## VWFA domain-containing protein (LPU83_3590), Rhizobium favelukesii

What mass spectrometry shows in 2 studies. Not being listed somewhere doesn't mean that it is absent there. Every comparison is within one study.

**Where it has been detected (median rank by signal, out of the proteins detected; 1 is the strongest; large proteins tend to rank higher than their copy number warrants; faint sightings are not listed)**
- cultured cells  no. 470 of 3300 (1 study)

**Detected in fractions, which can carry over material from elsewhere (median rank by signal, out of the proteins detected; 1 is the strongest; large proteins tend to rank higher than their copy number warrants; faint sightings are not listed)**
- cultured cells, culture medium  no. 120 of 1000 (1 study)
- cultured cells, membranes  no. 750 of 2800 (1 study)